LOC102167522 Uncharacterized protein, Sus scrofa [A0A5G2R965]

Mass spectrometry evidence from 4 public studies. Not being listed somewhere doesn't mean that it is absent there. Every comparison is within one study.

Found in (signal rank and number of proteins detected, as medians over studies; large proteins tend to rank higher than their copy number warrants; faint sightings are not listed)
• oocytes [#330 of 1700 (1 study)]
• ileum [#730 of 3300 (1 study)]
• sperm [#590 of 1700 (1 study)]
• sperm [#650 of 1800 (1 study)]
• jejunum [#1100 of 3500 (1 study)]
• distal colon [#1900 of 3200 (1 study)]
• duodenum [#2400 of 3500 (1 study)]